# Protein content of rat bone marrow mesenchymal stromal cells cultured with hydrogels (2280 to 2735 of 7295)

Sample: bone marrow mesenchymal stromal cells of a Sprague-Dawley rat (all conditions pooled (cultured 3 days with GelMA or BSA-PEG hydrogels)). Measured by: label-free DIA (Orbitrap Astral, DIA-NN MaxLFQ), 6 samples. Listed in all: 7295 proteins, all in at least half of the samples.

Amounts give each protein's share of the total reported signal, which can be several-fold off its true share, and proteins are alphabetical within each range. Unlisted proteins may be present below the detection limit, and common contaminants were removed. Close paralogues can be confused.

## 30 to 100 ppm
- AABR07060610.1, Large ribosomal subunit protein uL11
- Aak1, AP2 associated kinase 1
- Abcb7, Iron-sulfur clusters transporter ABCB7, mitochondrial
- Abcf1, ATP-binding cassette sub-family F member 1
- Abhd12, Lysophosphatidylserine lipase ABHD12
- Abhd14b, Putative protein-lysine deacylase ABHD14B
- Acaa1b, 3-ketoacyl-CoA thiolase B, peroxisomal
- Adam17, Disintegrin and metalloproteinase domain-containing protein 17
- Adprh, ADP-ribosylhydrolase ARH1
- Afdn, Afadin, adherens junction formation factor
- Afg3l2, AFG3 like matrix AAA peptidase subunit 2
- Aga, N(4)-(Beta-N-acetylglucosaminyl)-L-asparaginase
- Aida, Axin interactor, dorsalization associated
- Aip, AH receptor-interacting protein
- Akap1, A-kinase anchor protein 1, mitochondrial
- Akr1c15, Aldo-keto reductase family 1 member C15
- Alg2, Alpha-1,3/1,6-mannosyltransferase ALG2
- Ano10, Anoctamin
- Ap3d1, Adaptor related protein complex 3 subunit delta 1
- Apbb2, Amyloid beta precursor protein binding family B member 2
- Appl2, DCC-interacting protein 13-beta
- Arhgap1, Rho GTPase activating protein 1
- Arhgap17, Rho GTPase-activating protein 17
- Arhgef25, Rho guanine nucleotide exchange factor 25
- Arid3b, AT-rich interactive domain-containing protein 3
- Arl15, ADP-ribosylation factor like GTPase 15
- Armc1, Armadillo repeat-containing protein 1
- Asb7, Ankyrin repeat and SOCS box-containing 7
- Atad1, Outer mitochondrial transmembrane helix translocase
- Atad3a, ATPase family AAA domain-containing protein 3A
- Atp13a1, Endoplasmic reticulum transmembrane helix translocase
- Atp6v1c1, V-type proton ATPase subunit C 1
- Atp6v1h, V-type proton ATPase subunit H
- Babam1, BRISC and BRCA1-A complex member 1
- Bad, Bcl2-associated agonist of cell death
- Bag1, BAG family molecular chaperone regulator 1
- Bcl2l1, Bcl-2-like protein 1
- Blvra, Biliverdin reductase A
- Bola2, BolA family member 2, pseudogene 1
- Borcs6, BLOC-1-related complex subunit 6
- Bpnt2, Golgi-resident adenosine 3',5'-bisphosphate 3'-phosphatase
- Brcc3, Lys-63-specific deubiquitinase BRCC36
- Brd4, Bromodomain containing 4
- C1r, complement subcomponent C1r
- Ca5b, Carbonic anhydrase 5B, mitochondrial
- Cab39, Calcium binding protein 39
- Cacna2d1, Voltage-dependent calcium channel subunit alpha-2/delta-1
- Cacybp, Calcyclin-binding protein
- Cad, Carbamoyl-phosphate synthetase 2, aspartate transcarbamylase, and dihydroorotase
- Camk2d, Calcium/calmodulin-dependent protein kinase type II subunit delta
- Camlg, Guided entry of tail-anchored proteins factor CAMLG
- Capn1, Calpain-1 catalytic subunit
- Carf, Calcium-responsive transcription factor
- Cask, Calcium/calmodulin dependent serine protein kinase
- Cbr3, Carbonyl reductase [NADPH] 3
- Ccn5, Cellular communication network factor 5
- Ccs, Copper chaperone for superoxide dismutase
- Cd14, Monocyte differentiation antigen CD14
- Cd48, CD48 antigen
- Cdipt, CDP-diacylglycerol--inositol 3-phosphatidyltransferase
- Cep170, Centrosomal protein 170
- Cers5, Ceramide synthase 5
- Cers6, Ceramide synthase 6
- Ces1f, Carboxylic ester hydrolase
- Cherp, Calcium homeostasis endoplasmic reticulum protein
- Chmp1a, Charged multivesicular body protein 1a
- Ciapin1, Anamorsin
- Cilp, Cartilage intermediate layer protein
- Cirbp, Cold-inducible RNA-binding protein
- Cisd3, CDGSH iron sulfur domain 3
- Ciz1, CDKN1A interacting zinc finger protein 1
- Ckap5, Cytoskeleton associated protein 5
- Clip1, CAP-GLY domain containing linker protein 1
- Clip2, CAP-GLY domain containing linker protein 2
- Clpb, Caseinolytic mitochondrial matrix peptidase chaperone subunit B
- Clpp, ATP-dependent Clp protease proteolytic subunit
- Clptm1, CLPTM1 regulator of GABA type A receptor forward trafficking
- Colec12, Collectin-12
- Cops3, COP9 signalosome complex subunit 3
- Cops7a, COP9 signalosome subunit 7A
- Coq7, NADPH-dependent 3-demethoxyubiquinone 3-hydroxylase, mitochondrial
- Coq9, Ubiquinone biosynthesis protein COQ9, mitochondrial
- Coro6, Coronin
- Cox15, Cytochrome c oxidase assembly homolog COX15
- Cpsf7, Cleavage and polyadenylation specificity factor subunit 7
- Crispld2, Cysteine-rich secretory protein LCCL domain containing 2
- Crk, Adapter molecule crk
- Crkl, Crk-like protein
- Csk, Tyrosine-protein kinase CSK
- Cstf1, Cleavage stimulation factor subunit 1
- Cstf2, Cleavage stimulation factor subunit 2
- Cstf2t, Cleavage stimulation factor subunit 2, tau variant
- Cstf3, Cleavage stimulation factor subunit 3
- Ctsk, Cathepsin K
- Cul1, Cullin 1
- Cul5, Cullin-5
- Cwf19l2, CWF19 like cell cycle control factor 2
- Dclk1, Doublecortin-like kinase 1
- Dctn3, Dynactin subunit 3
- Dctn3l1, Dynactin 3-like 1
- Dcun1d3, DCN1-like protein 3
- Ddx17, DEAD-box helicase 17
- Ddx42, RNA helicase
- Ddx46, RNA helicase
- Ddx50, RNA helicase
- Ddx54, RNA helicase
- Def6, DEF6 guanine nucleotide exchange factor
- Dennd2b, DENN domain containing 2B
- Denr, Density-regulated protein
- Dhrs1, Dehydrogenase/reductase 1
- Dhtkd1, 2-oxoadipate dehydrogenase complex component E1
- Dhx16, RNA helicase
- Diaph1, Protein diaphanous homolog 1
- Dido1, Death inducer-obliterator 1
- Dimt1, rRNA adenine N(6)-methyltransferase
- Dkk3, Dickkopf WNT signaling pathway inhibitor 3
- Dnajc11, DnaJ (Hsp40) homolog, subfamily C, member 11
- Dnm1, Dynamin-1
- Dnm1l, Dynamin-1-like protein
- Dnm3, Dynamin-3
- Dock7, Dedicator of cytokinesis 7
- Dpm1, Dolichol-phosphate mannosyltransferase subunit 1
- Dst, Dystonin
- Eci3, Enoyl-Coenzyme A delta isomerase 3
- Edc4, Enhancer of mRNA-decapping protein 4
- Efr3a, EFR3 homolog A
- Eftud2, 116 kDa U5 small nuclear ribonucleoprotein component
- Ehd3, EH domain-containing protein 3
- Eif1ax, Eukaryotic translation initiation factor 4C
- Eif2a, Eukaryotic translation initiation factor 2A
- Eif2b3, Translation initiation factor eIF2B subunit gamma
- Eif2b5, Translation initiation factor eIF2B subunit epsilon
- Eif3el1, Eukaryotic translation initiation factor 3 subunit E
- Elp1, Elongator complex protein 1
- Emc1, ER membrane protein complex subunit 1
- Emc2, ER membrane protein complex subunit 2
- Emc7, ER membrane protein complex subunit 7
- Enpp3, Ectonucleotide pyrophosphatase/phosphodiesterase family member 3
- ENSRNOG00000066660, Large ribosomal subunit protein uL16
- Epb41l1, Erythrocyte membrane protein band 4.1-like 1
- Ephx1, Epoxide hydrolase 1
- Eps15, Epidermal growth factor receptor pathway substrate 15
- Eps15l1, Epidermal growth factor receptor pathway substrate 15-like 1
- Erc1, ELKS/RAB6-interacting/CAST family member 1
- Ergic3, Endoplasmic reticulum-Golgi intermediate compartment protein
- Exoc3, Exocyst complex component 3
- Fahd2a, Oxaloacetate tautomerase Fahd2a, mitochondrial
- Fam20b, FAM20B, glycosaminoglycan xylosylkinase
- Fam3c, Protein FAM3C
- Farp2, FERM, ARH/RhoGEF and pleckstrin domain protein 2
- Fat3, Protocadherin Fat 3
- Fdps, Farnesyl pyrophosphate synthase
- Fmnl3, Formin-like 3
- Fndc3a, Fibronectin type III domain containing 3a
- Fut11, GDP-fucose protein O-fucosyltransferase 4
- Fxn, Frataxin, mitochondrial
- Fxr1, RNA-binding protein FXR1
- Fyco1, FYVE and coiled-coil domain autophagy adaptor 1
- Galnt2, Polypeptide N-acetylgalactosaminyltransferase
- Gas2, Growth arrest-specific 2
- Ggh, Gamma-glutamyl hydrolase
- Gigyf2, GRB10 interacting GYF protein 2
- Golga2, Golgin A2
- Golga3, Golgin A3
- Golm2, Protein GOLM2
- Gosr1, Golgi SNAP receptor complex member 1
- Gpc6, Glypican 6
- Gpr107, Protein GPR107
- Grb10, Growth factor receptor bound protein 10
- Gstm6l, Glutathione S-transferase
- Gstt2, Glutathione S-transferase theta-2
- Gstz1, Maleylacetoacetate isomerase
- Gyg1, Glycogenin-1
- H1-1, Histone H1.1
- H6pd, Hexose-6-phosphate dehydrogenase (glucose 1-dehydrogenase)
- Hacd3, Very-long-chain (3R)-3-hydroxyacyl-CoA dehydratase
- Hdac1, Histone deacetylase 1
- Hdac7, Histone deacetylase
- Hdgfl2, Hepatoma-derived growth factor-related protein 2
- Hdhd5, Haloacid dehalogenase like hydrolase domain containing 5
- Heatr5a, HEAT repeat containing 5A
- Herc4, Probable E3 ubiquitin-protein ligase HERC4
- Hmga2, High mobility group AT-hook 2
- Hmox1, Heme oxygenase 1
- Hook3, Hook microtubule-tethering protein 3
- Hs2st1, Heparan sulfate 2-O-sulfotransferase 1
- Hsd11b1, 11-beta-hydroxysteroid dehydrogenase 1
- Hsd17b8, (3R)-3-hydroxyacyl-CoA dehydrogenase
- Hsdl2, Hydroxysteroid dehydrogenase-like protein 2
- Hspb8, Heat shock protein beta-8
- Htatip2, Protein HTATIP2
- Iah1, Isoamyl acetate-hydrolyzing esterase 1 homolog
- Idi1, Isopentenyl-diphosphate Delta-isomerase 1
- Inpp5f, Inositol polyphosphate-5-phosphatase F
- Irf2bpl, Probable E3 ubiquitin-protein ligase IRF2BPL
- Itga5, Integrin subunit alpha 5
- Itm2c, Integral membrane protein 2C
- Itpr1, Inositol 1,4,5-trisphosphate-gated calcium channel ITPR1
- Itprid2, ITPR interacting domain containing 2
- Jak1, Tyrosine-protein kinase
- Jpt2, Jupiter microtubule associated homolog 2
- Kctd16, Potassium channel tetramerization domain containing 16
- Kif1c, Kinesin family member 1C
- Kif26b, Kinesin family member 26B
- Klc1, Kinesin light chain 1
- Klc4, Kinesin light chain 4
- Krt18, Keratin, type I cytoskeletal 18
- Kyat3, Kynurenine--oxoglutarate transaminase 3
- Lamb2, Laminin subunit beta 2
- Lcn2, Neutrophil gelatinase-associated lipocalin
- LOC120102902, Protein PRRC2C-like
- Lsm14a, LSM14A mRNA processing body assembly factor
- Luc7l, LUC7-like
- Luc7l2, RNA-binding protein Luc7-like
- Lyrm4, LYR motif containing 4
- Macf1, Microtubule-actin crosslinking factor 1
- Magoh, Protein mago nashi homolog
- Manba, Beta-mannosidase
- Map1s, Microtubule-associated protein 1S
- Mapre2, Microtubule-associated protein RP/EB family member 2
- Mbnl1, Muscleblind-like protein 1
- Mccc1, Methylcrotonyl-CoA carboxylase subunit 1
- Me2, Malic enzyme
- Med13l, Mediator of RNA polymerase II transcription subunit 13
- Mfap4, Microfibril associated protein 4
- Mfn2, Mitofusin-2
- Mfsd10, Major facilitator superfamily domain containing 10
- Mgat2, Alpha-1,6-mannosyl-glycoprotein 2-beta-N-acetylglucosaminyltransferase
- Mid1, E3 ubiquitin-protein ligase Midline-1
- mrpl11, Large ribosomal subunit protein uL11m
- Mrpl45, Large ribosomal subunit protein mL45
- Mrpl9, Large ribosomal subunit protein bL9m
- Mrps22, Mitochondrial ribosomal protein S22
- Mrps28, Mitochondrial ribosomal protein S28
- Mrps35, Mitochondrial ribosomal protein S35
- Mrps6, Small ribosomal subunit protein bS6m
- Msmo1, Methylsterol monooxygenase 1
- Msrb3, Peptide-methionine (R)-S-oxide reductase
- Mt-co1, Cytochrome c oxidase subunit 1
- Mta2, Metastasis associated 1 family, member 2
- Mycbp, Myc binding protein
- Myo1b, Myosin Ib
- Naa15, N(alpha)-acetyltransferase 15, NatA auxiliary subunit
- Napg, Gamma-soluble NSF attachment protein
- Nars1, Asparagine--tRNA ligase, cytoplasmic
- Nat10, RNA cytidine acetyltransferase
- Nbas, NBAS subunit of NRZ tethering complex
- Ncbp2, Nuclear cap-binding protein subunit 2
- Nckap1, Nck-associated protein 1
- Ncs1, Neuronal calcium sensor 1
- Ndrg1, Protein NDRG1
- Ndufb6, NADH dehydrogenase [ubiquinone] 1 beta subcomplex subunit 6
- Necap2, Adaptin ear-binding coat-associated protein 2
- Nek5, non-specific serine/threonine protein kinase
- Nek7, Serine/threonine-protein kinase Nek7
- Nfu1, NFU1 iron-sulfur cluster scaffold homolog, mitochondrial
- Nherf1, Na(+)/H(+) exchange regulatory cofactor NHE-RF1
- Nlrx1, NLR family member X1
- Nol9, Nucleolar protein 9
- Npm3, Nucleophosmin/nucleoplasmin, 3
- Nudt19, Acyl-coenzyme A diphosphatase NUDT19
- Nudt5, ADP-sugar pyrophosphatase
- Nup133, Nucleoporin 133
- Nup155, Nuclear pore complex protein Nup155
- Nup214, Nucleoporin 214
- Nup35, Nucleoporin NUP35
- Nup50, Nuclear pore complex protein Nup50
- Nup62, Nuclear pore glycoprotein p62
- Ogn, Mimecan
- Osbp, Oxysterol-binding protein
- P2rx4, P2X purinoceptor 4
- Pafah1b3, Platelet-activating factor acetylhydrolase IB subunit alpha1
- Pak3, Serine/threonine-protein kinase PAK 3
- Pam, Peptidylglycine alpha-amidating monooxygenase
- Papss2, 3'-phosphoadenosine 5'-phosphosulfate synthase 2
- Parp1, Poly [ADP-ribose] polymerase 1
- Pcbd2, 4a-hydroxytetrahydrobiopterin dehydratase
- Pcmtd1, Protein-L-isoaspartate O-methyltransferase domain-containing protein 1
- Pcna, Proliferating cell nuclear antigen
- Pdcd10, Programmed cell death protein 10
- Pdcd2, Programmed cell death protein 2
- Pde12, 2',5'-phosphodiesterase 12
- Pdf, Peptide deformylase
- Pdgfra, Platelet-derived growth factor receptor alpha
- Pdxdc1, Pyridoxal-dependent decarboxylase domain containing 1
- Pepd, Xaa-Pro dipeptidase
- Pfas, phosphoribosylformylglycinamidine synthase
- Pgm5, Phosphoglucomutase 5
- Pid1, Phosphotyrosine interaction domain containing 1
- Pik3r4, Phosphoinositide 3-kinase regulatory subunit 4
- Pip4k2a, Phosphatidylinositol 5-phosphate 4-kinase type-2 alpha
- Pip4p2, Type 2 phosphatidylinositol 4,5-bisphosphate 4-phosphatase
- Pkd2, Polycystin-2
- Plaa, Phospholipase A-2-activating protein
- Plcb3, 1-phosphatidylinositol 4,5-bisphosphate phosphodiesterase
- Plcb4, 1-phosphatidylinositol 4,5-bisphosphate phosphodiesterase beta-4
- Plpbp, Pyridoxal phosphate homeostasis protein
- Plxdc2, Plexin domain containing 2
- Pmpca, Mitochondrial-processing peptidase subunit alpha
- Pofut1, GDP-fucose protein O-fucosyltransferase 1
- Pogz, Pogo transposable element derived with ZNF domain
- Polr1d, DNA-directed RNA polymerases I and III subunit RPAC2
- Polr2h, DNA-directed RNA polymerases I, II, and III subunit RPABC3
- Ppfia1, PTPRF interacting protein alpha 1
- Ppih, Peptidyl-prolyl cis-trans isomerase
- Ppme1, Protein phosphatase methylesterase 1
- Ppp1r12c, Protein phosphatase 1 regulatory subunit
- Ppp1r14b, Protein phosphatase 1 regulatory subunit 14B
- Ppp1r18, Protein phosphatase 1, regulatory subunit 18
- Ppp2r2a, Serine/threonine-protein phosphatase 2A 55 kDa regulatory subunit B alpha isoform
- Ppp2r5d, Serine/threonine-protein phosphatase 2A 56 kDa regulatory subunit
- Ppp3ca, Protein phosphatase 3 catalytic subunit alpha
- Ppp3cc, Serine/threonine-protein phosphatase
- Ppp6c, Serine/threonine-protein phosphatase 6 catalytic subunit
- Pqbp1, Polyglutamine-binding protein 1
- Prkacb, cAMP-dependent protein kinase
- Prpf31, U4/U6 small nuclear ribonucleoprotein Prp31
- Prpsap2, Phosphoribosyl pyrophosphate synthase-associated protein 2
- Prrx1, Paired mesoderm homeobox protein 1
- Prxl2a, Peroxiredoxin-like 2A
- Psph, Phosphoserine phosphatase
- Ptdss1, Phosphatidylserine synthase 1
- Ptpn1, Tyrosine-protein phosphatase non-receptor type 1
- Ptpn11, Tyrosine-protein phosphatase non-receptor type 11
- Ptprd, protein-tyrosine-phosphatase
- Ptprf, protein-tyrosine-phosphatase
- Ptrh2, peptidyl-tRNA hydrolase
- Ptx3, Pentraxin 3
- Pxdn, Peroxidasin
- Pycard, PYD and CARD domain containing
- Rab11fip5, RAB11 family interacting protein 5
- Rab21, Ras-related protein Rab-21
- Rab3gap1, Rab3 GTPase-activating protein catalytic subunit
- Rap1gds1, Rap1 GTPase-GDP dissociation stimulator 1
- Rap2c, Ras-related protein Rap-2
- Rbbp9, Serine hydrolase RBBP9
- Rbm10, RNA-binding protein 10
- Recql, ATP-dependent DNA helicase Q1
- Rheb, GTP-binding protein Rheb
- Rmc1, Regulator of MON1-CCZ1
- Ro60, Ro60, Y RNA binding protein
- Robo2, Roundabout guidance receptor 2
- Rpl37a-ps1, Ribosomal protein L37A, pseudogene 1
- Rragc, Ras-related GTP-binding protein
- Rras2, RAS related 2
- Rrs1, Ribosome biogenesis regulatory protein homolog
- Sars1, serine--tRNA ligase
- Sart3, Spliceosome associated factor 3, U4/U6 recycling protein
- Sash1, SAM and SH3 domain containing 1
- Scamp4, Secretory carrier-associated membrane protein 4
- Scfd2, Sec1 family domain containing 2
- Scoc, Short coiled-coil protein
- Scyl1, N-terminal kinase-like protein
- Sdhd, Succinate dehydrogenase [ubiquinone] cytochrome b small subunit, mitochondrial
- Sec16a, Protein transport protein sec16
- Selenom, Selenoprotein M
- Sephs1, Selenide, water dikinase 1
- Serpina3a, Serine (or cysteine) peptidase inhibitor, clade A, member 3A
- Serpine2, Serpin family E member 2
- Sf3b5, Splicing factor 3B subunit 5
- Sgcb, Beta-sarcoglycan
- Sgcg, Gamma-sarcoglycan
- Sgpl1, Sphingosine-1-phosphate lyase 1
- Sh3glb1, Endophilin-B1
- Slc12a4, Solute carrier family 12 member 4
- Slc17a5, Sialin
- Slc25a10, Mitochondrial dicarboxylate carrier
- Slc29a3, Equilibrative nucleoside transporter 3
- Slc2a1, Solute carrier family 2, facilitated glucose transporter member 1
- Slc30a7, Zinc transporter 7
- Slc31a1, High affinity copper uptake protein 1
- Slc38a10, Solute carrier family 38 member 10
- Slc39a7, Zinc transporter SLC39A7
- Slc6a6, Sodium- and chloride-dependent taurine transporter
- Slc7a1, High affinity cationic amino acid transporter 1
- Sltm, SAFB-like, transcription modulator
- Smap2, Small ArfGAP2
- Smarca5, SWI/SNF related, matrix associated, actin dependent regulator of chromatin, subfamily a, member 5
- Smc1a, Structural maintenance of chromosomes protein 1A
- Snap23, Synaptosomal-associated protein 23
- Snta1, Syntrophin, alpha 1
- Snx17, Sorting nexin-17
- Snx27, Sorting nexin 27
- Snx4, Sorting nexin 4
- Sorbs3, Sorbin and SH3 domain containing 3
- Spryd4, SPRY domain-containing protein 4
- Srp14l1, Signal recognition particle 14 kDa protein
- Srpx, Sushi repeat-containing protein SRPX
- Stat1, Signal transducer and activator of transcription
- Stat3, Signal transducer and activator of transcription 3
- Steap4, Metalloreductase STEAP4
- Stim1, Stromal interaction molecule 1
- Strn, Striatin
- Stub1, E3 ubiquitin-protein ligase CHIP
- Stx5, Syntaxin-5
- Stxbp1, Syntaxin-binding protein 1
- Sumf2, Sulfatase modifying factor 2
- Syap1, Synapse associated protein 1
- Synj1, phosphoinositide 5-phosphatase
- Synj2bp, Synaptojanin-2-binding protein
- Tax1bp3, Tax1 binding protein 3
- Tbc1d15, TBC1 domain family, member 15
- Tbl1x, Transducin (beta)-like 1 X-linked
- Tbl2, Transducin (beta)-like 2
- Tcea1, Transcription elongation factor A protein 1
- Tcof1, Treacle ribosome biogenesis factor 1
- Tex261, Protein TEX261
- Tfip11, Tuftelin-interacting protein 11
- Tgfb2, Transforming growth factor beta-2 proprotein
- Tgfb3, Transforming growth factor beta-3 proprotein
- Tial1, Tia1 cytotoxic granule-associated RNA binding protein-like 1
- Tkfc, Triokinase/FMN cyclase
- Tm7sf3, Transmembrane 7 superfamily member 3
- Tmem11, Transmembrane protein 11, mitochondrial
- Tmem14c, Transmembrane protein 14C
- Tmem87a, Transmembrane protein 87A
- Tmem97, Sigma intracellular receptor 2
- Tnpo1, Transportin 1
- Tns2, Tensin 2
- Tns3, Tensin 3
- Tnxb, Tenascin-X
- Tom1l2, Target of myb1 like 2 membrane trafficking protein
- Tomm40, Mitochondrial import receptor subunit TOM40 homolog
- Tor3a, Torsin-3A
- Tpd52, Tumor protein D52
- Tsc22d3, TSC22 domain family protein 3
- Tsn, Translin
- Txnrd2, Thioredoxin reductase 2, mitochondrial
- Uap1l1, UDP-N-acetylglucosamine pyrophosphorylase 1 like 1
- Uba6, Ubiquitin-like modifier activating enzyme 6
- Ubl5, Ubiquitin-like protein 5
- Ubqln2, Ubiquilin 2
- Uckl1, Uridine-cytidine kinase
- Uggt2, UDP-glucose glycoprotein glucosyltransferase 2
- Ugt1a6, UDP-glucuronosyltransferase
- Ugt1a7, UDP-glucuronosyltransferase 1A7
- Umps, Uridine 5'-monophosphate synthase
- Uqcc2, Ubiquinol-cytochrome-c reductase complex assembly factor 2
- Usp7, Ubiquitin carboxyl-terminal hydrolase 7
- Usp7, Ubiquitin carboxyl-terminal hydrolase 7
- Usp9x, ubiquitinyl hydrolase 1
- Vamp7, Vesicle-associated membrane protein 7
- Vps18, Vacuolar protein sorting-associated protein 18 homolog
- Vps37a, VPS37A subunit of ESCRT-I
- Vps45, Vacuolar protein sorting-associated protein 45
- Vti1b, Vesicle transport through interaction with t-SNAREs homolog 1B
- Washc1, WASH complex subunit 1
- Wdfy1, WD repeat and FYVE domain containing 1
- Wdr12, Ribosome biogenesis protein WDR12
- Wdr55, WD repeat-containing protein 55
- Wdr82, WD repeat domain 82
- Xpo7, Exportin 7
- Xxylt1, Xyloside xylosyltransferase 1
- Zc3h14, Zinc finger CCCH domain-containing protein 14
- Zfpl1, Zinc finger protein-like 1
- Zswim8, Zinc finger, SWIM-type containing 8